== Microtubule-associated protein 1S (MAP1S) in Homo sapiens [Q66K74] (entries 1 to 226 of 907) ==

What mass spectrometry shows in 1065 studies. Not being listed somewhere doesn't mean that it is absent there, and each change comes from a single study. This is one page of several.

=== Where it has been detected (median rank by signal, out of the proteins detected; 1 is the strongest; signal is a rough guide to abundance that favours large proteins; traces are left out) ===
• oocytes	#150 of 1900 (1 study)
• germinal vesicle oocytes	#310 of 6000 (1 study)
• 2-cell embryo	#470 of 6100 (1 study)
• iPSC-derived retinal pigment epithelium	#630 of 7600 (1 study)
• THP-1 macrophages (Homo sapiens with Vaccinia virus)	#750 of 7200 (1 study)
• endothelial cells	#630 of 4300 (1 study)
• EA.hy926 cells	#880 of 7900 (2 studies, 790 to 960)
• blastocyst	#760 of 5800 (1 study)
• blood outgrowth endothelial cells	#930 of 8300 (1 study)
• DKFZ-BT40 cells	#800 of 5600 (1 study)
• intestinal epithelial cell monolayers	#790 of 5500 (1 study)
• pancreatic neuroendocrine neoplasm	#890 of 7000 (1 study)
• mammary xenograft tumor (Homo sapiens with Mus musculus)	#960 of 8100 (1 study)
• tumor	#860 of 6200 (1 study)
• CA1 region of hippocampus	#810 of 5300 (1 study)
• osteoblasts	#940 of 7100 (1 study)
• CHME3 cells	#700 of 3800 (1 study)
• pluripotent stem cells	#860 of 5600 (1 study)
• perirhinal cortex	#830 of 4900 (1 study)
• iPS cells	#690 of 3400 (5 studies, 540 to 2100)
• prostate tumor orthograft (Homo sapiens with Mus musculus)	#660 of 3000 (1 study)
• kidney endothelial cells	#1100 of 8500 (1 study)
• medulloblastoma	#1100 of 7700 (2 studies)
• THP-1 macrophages	#850 of 4800 (9 studies, middle half 790 to 1000)
• medulloblastoma tumor	#1100 of 8300 (1 study)
• lung microvascular endothelial cells	#840 of 4600 (1 study)
• entorhinal cortex	#860 of 4800 (1 study)
• B cells	#870 of 4900 (2 studies, 460 to 1300)
• PeTa cells	#760 of 3700 (1 study)
• liver endothelial cells	#1200 of 8400 (1 study)
• pancreatic stroma	#920 of 5300 (1 study)
• lung endothelial cells	#1200 of 8500 (1 study)
• iPSC-derived microglia	#1000 of 6500 (3 studies, 680 to 1100)
• induced neurons	#970 of 5900 (5 studies, 870 to 2200)
• bone marrow-derived mesenchymal stromal cells	#320 of 650 (1 study)
• spleen	#720 of 3200 (1 study)
• WaGa cells (Homo sapiens with Merkel cell polyomavirus)	#820 of 4200 (1 study)
• kidney tubular epithelial cells	#1200 of 9200 (1 study)
• SW1990 cells	#1100 of 7000 (1 study)
• hippocampal graft (Homo sapiens with Mus musculus)	#1100 of 7600 (1 study)
• D283 Med cells	#1300 of 9600 (1 study)
• metastatic pancreatic ductal adenocarcinoma tumor	#1100 of 7000 (1 study)
• cardiac endothelial cells	#1200 of 8400 (1 study)
• brain endothelial cells	#1200 of 8500 (1 study)
• synovial fibroblasts	#1000 of 6000 (1 study)
• premotor cortex	#790 of 3700 (1 study)
• LNCaP AI cells	#1100 of 6700 (1 study)
• HUVEC	#1100 of 6300 (6 studies, 860 to 2100)
• liver sinusoidal endothelial cells	#1100 of 6800 (1 study)
• NCI-H1568 cells	#1200 of 7200 (1 study)
• microglia	#1200 of 7200 (1 study)
• endothelial colony forming cells	#1300 of 8300 (1 study)
• enteroids	#1100 of 6300 (1 study)
• internal thoracic artery endothelial cells	#790 of 3000 (1 study)
• RC-K8 cells	#1300 of 7800 (1 study)
• renal proximal tubular epithelial cells	#1300 of 7500 (1 study)
• MKL-1 cells (Homo sapiens with Merkel cell polyomavirus)	#920 of 3900 (1 study)
• iPSC-derived endothelial cells	#1200 of 6700 (1 study)
• MRC-5 cells (Homo sapiens with Simian adenovirus Y25 with Severe acute respiratory syndrome coronavirus 2)	#1200 of 5900 (1 study)
• Mast97 cells	#1400 of 8700 (1 study)
• midbrain organoids	#1000 of 4400 (2 studies, 880 to 1100)
• COR-L24 cells	#1400 of 8500 (1 study)
• CD34+ hematopoietic stem/progenitor cells	#1300 of 7000 (1 study)
• cortical organoids	#1100 of 4900 (4 studies, 640 to 1500)
• T-ALL cells	#1300 of 7500 (1 study)
• MAST109 cells	#1400 of 8700 (1 study)
• lentoid bodies	#1400 of 8700 (1 study)
• NCI-H929 cells	#1400 of 8500 (1 study)
• hippocampus	#1000 of 4200 (3 studies, 900 to 1500)
• BT40 cells	#1100 of 4600 (1 study)
• induced pluripotent stem cells	#1300 of 7200 (19 studies, middle half 950 to 1900)
• KCNR cells	#1500 of 8700 (1 study)
• mammary epithelial and breast cancer cell lines	#1000 of 4300 (1 study)
• pluripotent stem cell-derived neurons	#1000 of 4100 (1 study)
• iPSC-derived cardiomyocyte differentiation culture	#1000 of 4400 (1 study)
• JJN-3 cells	#1500 of 8400 (1 study)
• embryonic stem cells	#1400 of 7200 (5 studies, 1300 to 1700)
• bronchoalveolar lavage fluid	#1100 of 4600 (1 study)
• pancreatic tumor	#1400 of 7600 (3 studies, 1200 to 1800)
• hepatic stellate cells	#1300 of 6400 (1 study)
• aortic endothelial cells	#1300 of 6100 (2 studies, 1200 to 1300)
• iPSC-derived neuronal cells	#1400 of 7600 (1 study)
• synovial membrane	#1400 of 7000 (1 study)
• dermal lymphatic endothelial cells	#1100 of 4600 (1 study)
• glioblastoma cells	#1200 of 5000 (6 studies, 290 to 1400)
• prostate cancer organoids	#1400 of 7100 (1 study)
• iPSC-derived macrophages	#1100 of 4500 (4 studies, 930 to 1200)
• TEX cells	#1400 of 6800 (1 study)
• cortical plate	#860 of 2600 (1 study)
• prefrontal cortex	#1600 of 8500 (1 study)
• valve interstitial cells	#1500 of 7600 (1 study)
• THP-1 cells (Homo sapiens with Mycobacterium marinum)	#930 of 3100 (1 study)
• GSC456 glioblastoma stem cells	#1400 of 7000 (1 study)
• SNU-C5 cells (Homo sapiens with Escherichia coli)	#1600 of 9100 (1 study)
• blood neutrophils	#1100 of 3800 (9 studies, middle half 980 to 1400)
• kidney tubulointerstitium	#1400 of 6800 (1 study)
• giant cell tumor of bone cells	#1400 of 7000 (1 study)
• cerebral organoids	#1300 of 5700 (8 studies, middle half 1100 to 2000)
• iPSC-derived neurons	#1400 of 6800 (6 studies, 1000 to 2400)
• testis	#1300 of 5700 (1 study)
• peripheral blood mononuclear cells	#1400 of 6100 (4 studies, 1200 to 2300)
• NT2-D1 cells	#1200 of 4800 (1 study)
• U1 cells (Homo sapiens with Human immunodeficiency virus 1)	#1400 of 6400 (1 study)
• ventricular zone	#890 of 2600 (1 study)
• A549 cells (Homo sapiens with Simian adenovirus Y25 with Severe acute respiratory syndrome coronavirus 2)	#1400 of 6400 (1 study)
• MFM223 and MDA-MB-231 cells	#1500 of 6900 (1 study)
• pleura	#1300 of 5500 (1 study)
• iPSC-derived neural cells	#1600 of 8300 (1 study)
• UT-7 cells	#1400 of 5900 (1 study)
• circulating osteoprogenitor cells	#950 of 2900 (1 study)
• NCI-H660 cells	#1700 of 9500 (1 study)
• MEG-01 cells	#1500 of 7300 (2 studies, 890 to 2200)
• breast tumor	#1100 of 4000 (4 studies, 680 to 1700)
• MNT-1 cells	#1400 of 5800 (2 studies, 980 to 1700)
• retina	#1200 of 4100 (2 studies, 890 to 1400)
• coronary artery endothelial cells	#1100 of 3900 (4 studies, 900 to 1300)
• iPSC-derived cardiomyocytes	#1400 of 6100 (6 studies, 130 to 3700)
• MDA-MB-231-LM2 cells	#1400 of 5600 (1 study)
• U-87 MG cells	#1600 of 7400 (3 studies, 1200 to 2600)
• placenta barrier model	#1500 of 7000 (1 study)
• H4 cells	#1300 of 5100 (1 study)
• monocyte-derived mature dendritic cells	#1200 of 3900 (1 study)
• iPSC-derived astrocytes (Homo sapiens with JC polyomavirus)	#1600 of 7600 (1 study)
• white matter	#1100 of 3600 (3 studies, 950 to 1700)
• skeletal muscle myotubes	#1100 of 3400 (2 studies, 800 to 1400)
• mature monocyte-derived dendritic cells (Homo sapiens with human herpesvirus 1)	#1100 of 3800 (1 study)
• SNU-C5 cells	#1700 of 8000 (1 study)
• kidney cortex	#1100 of 3600 (2 studies, 560 to 1700)
• bone marrow mesenchymal stromal cells	#1300 of 4800 (2 studies, 1100 to 1500)
• monocyte-derived dendritic cells	#870 of 2100 (1 study)
• CD4+CCR6+ T cells	#1300 of 5000 (1 study)
• 1BR3-hTERT cells	#1600 of 7400 (1 study)
• ovarian carcinoma	#1300 of 4400 (1 study)
• fibroblasts (Homo sapiens with human cytomegalovirus)	#1600 of 6600 (1 study)
• 92-1 cells	#1000 of 2900 (1 study)
• neural stem cells	#1800 of 8400 (2 studies, 1400 to 2100)
• hESC-derived organoids	#1600 of 7200 (1 study)
• skin mast cells	#1000 of 2900 (1 study)
• monocyte-derived mature dendritic cells (Homo sapiens with Human alphaherpesvirus 1)	#1200 of 3900 (1 study)
• mobilized peripheral blood CD34+ cells	#1800 of 8300 (1 study)
• endometrium	#1200 of 4000 (1 study)
• ovarian tumor	#1700 of 7300 (3 studies, 1200 to 2000)
• HFFF2 cells (Homo sapiens with Human betaherpesvirus 5)	#1600 of 6800 (1 study)
• RPE1 cells	#1400 of 5100 (2 studies, 1100 to 1700)
• cerebral cortex	#1400 of 5500 (5 studies, 1100 to 2200)
• EOL-1 cells	#1500 of 5900 (1 study)
• SNU-423 cells	#1600 of 6600 (1 study)
• mature monocyte-derived dendritic cells (Homo sapiens with human herpesvirus 2)	#1200 of 3800 (1 study)
• cervical squamous cell carcinoma cells	#1600 of 6300 (1 study)
• telencephalic organoids	#1500 of 5900 (1 study)
• renal proximal tubular epithelial cells (Homo sapiens with BK polyomavirus)	#1700 of 7500 (1 study)
• mesenchymal stem cells	#1600 of 6300 (3 studies, 1100 to 1900)
• ERα-CALUX cells	#1400 of 4700 (1 study)
• AML blasts	#1500 of 5800 (2 studies, 1500 to 1600)
• osteosarcoma cells	#1700 of 7100 (1 study)
• motor cortex	#1100 of 3000 (1 study)
• MDA-MB-468 cells	#1500 of 5600 (5 studies, 1400 to 1600)
• RS4;11 cells	#1500 of 5800 (1 study)
• liver metastasis	#1700 of 7000 (1 study)
• UPMD2 cells	#1100 of 3200 (1 study)
• UPMM2 cells	#1100 of 3000 (1 study)
• Kasumi-1 cells	#1400 of 4500 (3 studies, 1200 to 1500)
• fibroblasts (Homo sapiens with Murine respirovirus)	#1700 of 7300 (1 study)
• mesangial cells	#1700 of 6800 (1 study)
• meningioma	#660 of 1100 (1 study)
• breast	#1700 of 6600 (2 studies, 1300 to 2000)
• nasal mucosa	#1300 of 4000 (1 study)
• iPSC-derived midbrain progenitor cells	#1700 of 6700 (1 study)
• adipose tissue mast cells	#1100 of 3000 (1 study)
• macrophages	#1200 of 3600 (2 studies, 960 to 1500)
• lymphoma cell lines	#2000 of 9100 (1 study)
• fibroblasts (Homo sapiens with Human betaherpesvirus 5)	#1700 of 6900 (1 study)
• H1299 cells	#1800 of 7300 (3 studies, 1500 to 2600)
• MRC-5 cells	#1400 of 4700 (2 studies, 1100 to 1800)
• brain microvascular endothelial cells	#1400 of 4900 (5 studies, 1300 to 1700)
• bladder cancer cell lines	#1400 of 4900 (1 study)
• RCC4 cells	#1700 of 6300 (1 study)
• retinal pigment epithelium	#1800 of 7100 (1 study)
• oral squamous cell carcinoma	#1400 of 4600 (1 study)
• NB4 cells	#1500 of 4900 (2 studies, 950 to 2000)
• Ewing sarcoma xenograft tumors (Homo sapiens with Mus musculus)	#1600 of 5600 (1 study)
• pancreatic islets	#1400 of 4700 (3 studies, 1300 to 2200)
• SEM cells	#1900 of 8100 (1 study)
• naive T cells	#1600 of 5400 (1 study)
• KG-1a cells	#1600 of 6000 (1 study)
• Ishikawa cells	#1600 of 5400 (2 studies, 1100 to 2000)
• TIG-3 cells	#1700 of 6700 (1 study)
• Flp-In T-REx 293 cells	#1900 of 8300 (1 study)
• H9 embryonic stem cells	#1400 of 4600 (1 study)
• fibroblasts	#1800 of 6800 (5 studies, 950 to 3600)
• glomeruli	#1300 of 3800 (2 studies, 1100 to 1500)
• cancer-associated fibroblasts	#1700 of 6700 (2 studies, 1600 to 1900)
• AML cells	#1600 of 5800 (4 studies, 680 to 4100)
• OCI-AML5 cells	#1600 of 5900 (1 study)
• OCI-Ly1 cells	#1900 of 7900 (1 study)
• peripheral blood leukemia cells	#1600 of 5600 (3 studies, 1500 to 2100)
• iPSC-derived cardiac cells	#1800 of 6800 (1 study)
• monocyte-derived mature dendritic cells (Homo sapiens with Human alphaherpesvirus 2)	#1300 of 3900 (1 study)
• ME-1 cells	#1600 of 5800 (1 study)
• ChiPS4 cells	#1300 of 3900 (1 study)
• memory T cells	#1600 of 5500 (1 study)
• leukemic stem/progenitor cells	#1900 of 7800 (1 study)
• brain organoids (Homo sapiens with Oropouche virus)	#1600 of 5200 (1 study)
• ovary	#1300 of 3600 (2 studies, 1000 to 1600)
• iPSC-derived cortical neurons	#1600 of 5500 (2 studies, 1200 to 2000)
• glomerulus	#930 of 1800 (4 studies, 870 to 1000)
• MCF7 and T47D cells	#1900 of 7400 (1 study)
• WI-38 cells	#1100 of 2500 (1 study)
• Mono-Mac-6 cells	#1700 of 6000 (1 study)
• ARPE-19 cells	#1800 of 6600 (2 studies, 1300 to 2300)
• AC16 cells (Homo sapiens with Severe acute respiratory syndrome coronavirus 2)	#1500 of 4400 (1 study)
• temporal cortex	#1500 of 4800 (2 studies)
• Tig120 fibroblasts	#1300 of 3500 (1 study)
• pericytes	#1800 of 6500 (1 study)
• HLE-B3 cells	#1500 of 4600 (1 study)
• A375 cells	#1700 of 5900 (12 studies, middle half 1600 to 2200)
• umbilical vein endothelial cells	#1700 of 5600 (4 studies, 960 to 2400)
• lung adenocarcinoma cells	#1900 of 7100 (2 studies, 1300 to 2500)
• HEK293A cells	#1500 of 4400 (1 study)
• EBC-1 cells	#1900 of 7100 (1 study)
• dentate gyrus	#1600 of 4900 (1 study)
• TT cells	#2000 of 8100 (1 study)
• UPMM3 cells	#1300 of 3200 (1 study)
• luminal progenitor cells	#1700 of 5800 (1 study)
• iris	#1200 of 2800 (1 study)
• neutrophils	#1300 of 3200 (3 studies, 1100 to 1500)